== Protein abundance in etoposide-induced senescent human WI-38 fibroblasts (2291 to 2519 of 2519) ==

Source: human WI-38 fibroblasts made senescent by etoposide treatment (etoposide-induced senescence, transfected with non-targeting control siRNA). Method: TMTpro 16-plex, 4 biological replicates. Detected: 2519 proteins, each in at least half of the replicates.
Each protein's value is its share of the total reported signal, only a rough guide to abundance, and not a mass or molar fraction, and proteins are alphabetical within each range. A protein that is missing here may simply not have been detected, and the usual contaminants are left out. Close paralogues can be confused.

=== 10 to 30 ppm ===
- ADGRE5 Adhesion G protein-coupled receptor E5
- AHCYL1 S-adenosylhomocysteine hydrolase-like protein 1
- ALDOB Fructose-bisphosphate aldolase B
- CADM1 Cell adhesion molecule 1
- CC2D1B Coiled-coil and C2 domain-containing protein 1B
- CHD4 Chromodomain-helicase-DNA-binding protein 4
- CTNNA2 Catenin alpha-2
- EPG5 Ectopic P granules protein 5 homolog
- EXOC6B Exocyst complex component 6B
- GAS6 Growth arrest-specific protein 6
- GCLC Glutamate--cysteine ligase catalytic subunit
- GNPNAT1 Glucosamine 6-phosphate N-acetyltransferase
- HNRNPLL Heterogeneous nuclear ribonucleoprotein L-like
- IGBP1 Immunoglobulin-binding protein 1
- KIFBP KIF-binding protein
- NAA50 N-alpha-acetyltransferase 50
- NCAM1 Neural cell adhesion molecule 1
- NEDD4 E3 ubiquitin-protein ligase NEDD4
- NOMO1 BOS complex subunit NOMO1
- PDPR Pyruvate dehydrogenase phosphatase regulatory subunit, mitochondrial
- RINT1 RAD50-interacting protein 1
- RNF214 RING finger protein 214
- SH3BP4 SH3 domain-binding protein 4
- SNX12 Sorting nexin-12
- SYNE2 Nesprin-2
- TAPBP Tapasin
- TRMT112 Multifunctional methyltransferase subunit TRM112-like protein
- UAP1L1 UDP-N-acetylhexosamine pyrophosphorylase-like protein 1
- UBE3C Ubiquitin-protein ligase E3C
- UROD Uroporphyrinogen decarboxylase
- WDR12 Ribosome biogenesis protein WDR12

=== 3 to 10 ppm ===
- ACOT8 Acyl-coenzyme A thioesterase 8
- ACOX1 Peroxisomal acyl-coenzyme A oxidase 1
- ACTL6A Actin-like protein 6A
- AK5 Adenylate kinase isoenzyme 5
- AKAP8 A-kinase anchor protein 8
- ALAD Delta-aminolevulinic acid dehydratase
- ANKRD13A Ankyrin repeat domain-containing protein 13A
- ARFGEF2 Brefeldin A-inhibited guanine nucleotide-exchange protein 2
- ARHGEF1 Rho guanine nucleotide exchange factor 1
- ARMC9 LisH domain-containing protein ARMC9
- ARMCX2 Armadillo repeat-containing X-linked protein 2
- ARSA Arylsulfatase A
- ATAD1 Outer mitochondrial transmembrane helix translocase
- ATG9A Autophagy-related protein 9A
- ATL2 Atlastin-2
- ATP11C Phospholipid-transporting ATPase IG
- ATPAF2 ATP synthase mitochondrial F1 complex assembly factor 2
- B2M Beta-2-microglobulin
- BAG3 BAG family molecular chaperone regulator 3
- BAG5 BAG family molecular chaperone regulator 5
- BST1 ADP-ribosyl cyclase/cyclic ADP-ribose hydrolase 2
- CASP4 Caspase-4
- CBX3 Chromobox protein homolog 3
- CDC34 Ubiquitin-conjugating enzyme E2 R1
- CDC5L Cell division cycle 5-like protein
- CDK17 Cyclin-dependent kinase 17
- CHAD Chondroadherin
- CLPX ATP-dependent clpX-like chaperone, mitochondrial
- CLTA Clathrin light chain A
- CNTN1 Contactin-1
- CNTRL Centriolin
- COASY Bifunctional coenzyme A synthase
- COL11A1 Collagen alpha-1(XI) chain
- COPG2 Coatomer subunit gamma-2
- CTPS2 CTP synthase 2
- CUL4A Cullin-4A
- CYRIB CYFIP-related Rac1 interactor B
- DCUN1D1 DCN1-like protein 1
- DHX29 ATP-dependent RNA helicase DHX29
- DIABLO Diablo IAP-binding mitochondrial protein
- DIS3 Exosome complex exonuclease RRP44
- DNAJB2 DnaJ homolog subfamily B member 2
- DPYS Dihydropyrimidinase
- EEF1A2 Elongation factor 1-alpha 2
- EHBP1 EH domain-binding protein 1
- EIPR1 EARP and GARP complex-interacting protein 1
- EPS15 Epidermal growth factor receptor substrate 15
- EPS8 Epidermal growth factor receptor kinase substrate 8
- EXOC8 Exocyst complex component 8
- FAM114A2 Protein FAM114A2
- FAM98B Protein FAM98B
- FKBP2 Peptidyl-prolyl cis-trans isomerase FKBP2
- FMOD Fibromodulin
- GAMT Guanidinoacetate N-methyltransferase
- GDF15 Growth/differentiation factor 15
- GFPT2 Glutamine--fructose-6-phosphate aminotransferase [isomerizing] 2
- GIT1 ARF GTPase-activating protein GIT1
- GNA13 Guanine nucleotide-binding protein subunit alpha-13
- GNAQ Guanine nucleotide-binding protein G(q) subunit alpha
- GNB4 Guanine nucleotide-binding protein subunit beta-4
- GNL2 Nucleolar GTP-binding protein 2
- GNL3 Guanine nucleotide-binding protein-like 3
- GNPDA2 Glucosamine-6-phosphate deaminase 2
- GOLGA2 Golgin subfamily A member 2
- GOLGA5 Golgin subfamily A member 5
- GOLPH3 Golgi phosphoprotein 3
- GOSR2 Golgi SNAP receptor complex member 2
- GPAT4 Glycerol-3-phosphate acyltransferase 4
- GREM1 Gremlin-1
- GRSF1 G-rich sequence factor 1
- GSTM1 Glutathione S-transferase Mu 1
- GTF2F1 General transcription factor IIF subunit 1
- GYS2 Glycogen [starch] synthase, liver
- HLA-E HLA class I histocompatibility antigen, alpha chain E
- HSPA4L Heat shock 70 kDa protein 4L
- HSPBP1 Hsp70-binding protein 1
- HTATIP2 Protein HTATIP2
- IQGAP2 Ras GTPase-activating-like protein IQGAP2
- IRGQ Immunity-related GTPase family Q protein
- ITGB5 Integrin beta-5
- ITPRID2 Protein ITPRID2
- ITSN1 Intersectin-1
- JAK1 Tyrosine-protein kinase JAK1
- KRAS GTPase KRas
- LAMB2 Laminin subunit beta-2
- LEMD3 Inner nuclear membrane protein Man1
- LMCD1 LIM and cysteine-rich domains protein 1
- LPXN Leupaxin
- LRRC8C Volume-regulated anion channel subunit LRRC8C
- LSM1 U6 snRNA-associated Sm-like protein LSm1
- LUC7L Putative RNA-binding protein Luc7-like 1
- LYPLA2 Acyl-protein thioesterase 2
- LZIC Protein LZIC
- MACROH2A2 Core histone macro-H2A.2
- MAN1B1 Endoplasmic reticulum mannosyl-oligosaccharide 1,2-alpha-mannosidase
- MAP2K4 Dual specificity mitogen-activated protein kinase kinase 4
- MAP7D1 MAP7 domain-containing protein 1
- MEMO1 Protein MEMO1
- MGARP Protein MGARP
- MIA2 Melanoma inhibitory activity protein 2
- MICAL1 [F-actin]-monooxygenase MICAL1
- MRPL11 Large ribosomal subunit protein uL11m
- MRPS22 Small ribosomal subunit protein mS22
- MRPS27 Small ribosomal subunit protein mS27
- NAA25 N-alpha-acetyltransferase 25, NatB auxiliary subunit
- NAE1 NEDD8-activating enzyme E1 regulatory subunit
- NECTIN3 Nectin-3
- NEO1 Neogenin
- NIP7 60S ribosome subunit biogenesis protein NIP7 homolog
- NPEPL1 Probable aminopeptidase NPEPL1
- NUCB2 Nucleobindin-2
- NUDT2 Bis(5'-nucleosyl)-tetraphosphatase [asymmetrical]
- NUP54 Nucleoporin p54
- NUP98 Nuclear pore complex protein Nup98-Nup96
- OAS1 2'-5'-oligoadenylate synthase 1
- OCIAD2 OCIA domain-containing protein 2
- OGA Protein O-GlcNAcase
- OPA1 Dynamin-like GTPase OPA1, mitochondrial
- OS9 Protein OS-9
- OXA1L Mitochondrial inner membrane protein OXA1L
- PAK1 Serine/threonine-protein kinase PAK 1
- PANX1 Pannexin-1
- PIGK GPI-anchor transamidase
- PITHD1 PITH domain-containing protein 1
- PNPLA8 Calcium-independent phospholipase A2-gamma
- POLR1C DNA-directed RNA polymerases I and III subunit RPAC1
- POLR2A DNA-directed RNA polymerase II subunit RPB1
- POTEF POTE ankyrin domain family member F
- PPP1R10 Serine/threonine-protein phosphatase 1 regulatory subunit 10
- PPP6C Serine/threonine-protein phosphatase 6 catalytic subunit
- PRKAB1 5'-AMP-activated protein kinase subunit beta-1
- PRKAB2 5'-AMP-activated protein kinase subunit beta-2
- PRKAR2B cAMP-dependent protein kinase type II-beta regulatory subunit
- PRKG1 cGMP-dependent protein kinase 1
- PRPF6 Pre-mRNA-processing factor 6
- PRPSAP1 Phosphoribosyl pyrophosphate synthase-associated protein 1
- PSMB10 Proteasome subunit beta type-10
- PTBP3 Polypyrimidine tract-binding protein 3
- PTGIS Prostacyclin synthase
- PTPRS Receptor-type tyrosine-protein phosphatase S
- PUM3 Pumilio homolog 3
- PYGM Glycogen phosphorylase, muscle form
- QPRT Nicotinate-nucleotide pyrophosphorylase [carboxylating]
- RAC2 Ras-related C3 botulinum toxin substrate 2
- RAE1 mRNA export factor RAE1
- RANBP1 Ran-specific GTPase-activating protein
- RANBP6 Ran-binding protein 6
- RARS2 Probable arginine--tRNA ligase, mitochondrial
- RBM28 RNA-binding protein 28
- RCN2 Reticulocalbin-2
- REPS1 RalBP1-associated Eps domain-containing protein 1
- RGPD3 RanBP2-like and GRIP domain-containing protein 3
- RIDA 2-iminobutanoate/2-iminopropanoate deaminase
- RIMOC1 RAB7A-interacting MON1-CCZ1 complex subunit 1
- RPP30 Ribonuclease P protein subunit p30
- RRP12 RRP12-like protein
- SAMD9 Sterile alpha motif domain-containing protein 9
- SEC24B Protein transport protein Sec24B
- SETD7 Histone-lysine N-methyltransferase SETD7
- SIL1 Nucleotide exchange factor SIL1
- SKIC3 Superkiller complex protein 3
- SLC25A13 Electrogenic aspartate/glutamate antiporter SLC25A13, mitochondrial
- SMC3 Structural maintenance of chromosomes protein 3
- SNX30 Sorting nexin-30
- SPRYD4 SPRY domain-containing protein 4
- SPTLC1 Serine palmitoyltransferase 1
- SRGAP1 SLIT-ROBO Rho GTPase-activating protein 1
- SRRM1 Serine/arginine repetitive matrix protein 1
- STK25 Serine/threonine-protein kinase 25
- STK38 Serine/threonine-protein kinase 38
- STRBP Spermatid perinuclear RNA-binding protein
- STRN4 Striatin-4
- STX5 Syntaxin-5
- SUPT6H Transcription elongation factor SPT6
- TBC1D13 TBC1 domain family member 13
- TBCE Tubulin-specific chaperone E
- TBL3 Transducin beta-like protein 3
- TCEA1 Transcription elongation factor A protein 1
- TGFB1I1 Transforming growth factor beta-1-induced transcript 1 protein
- TMED5 Transmembrane emp24 domain-containing protein 5
- TMOD1 Tropomodulin-1
- TRIP11 Thyroid receptor-interacting protein 11
- TRIP6 Thyroid receptor-interacting protein 6
- TSC22D4 TSC22 domain family protein 4
- TXNDC9 Thioredoxin domain-containing protein 9
- UBE2R2 Ubiquitin-conjugating enzyme E2 R2
- UBLCP1 Ubiquitin-like domain-containing CTD phosphatase 1
- USE1 Vesicle transport protein USE1
- UTP4 U3 small nucleolar RNA-associated protein 4 homolog
- VASN Vasorin
- VAT1L Synaptic vesicle membrane protein VAT-1 homolog-like
- VPS16 Vacuolar protein sorting-associated protein 16 homolog
- VPS35L VPS35 endosomal protein-sorting factor-like
- VPS37A Vacuolar protein sorting-associated protein 37A
- VTI1B Vesicle transport through interaction with t-SNAREs homolog 1B
- WASHC5 WASH complex subunit 5
- XPOT Exportin-T
- ZNF598 E3 ubiquitin-protein ligase ZNF598